Title: eif3m, Eukaryotic translation initiation factor 3 subunit M, Xenopus laevis

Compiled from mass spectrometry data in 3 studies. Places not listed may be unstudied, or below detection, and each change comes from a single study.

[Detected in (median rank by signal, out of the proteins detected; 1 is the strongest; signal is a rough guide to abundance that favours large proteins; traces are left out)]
• animal cap blastomeres | rank 390 of 740 (1 study)
• oocytes | rank 2800 of 5100 (1 study)

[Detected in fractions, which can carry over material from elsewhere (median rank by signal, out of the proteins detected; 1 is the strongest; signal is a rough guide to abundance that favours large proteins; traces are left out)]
• egg extract, sucrose gradient fraction | rank 150 of 2000 (1 study)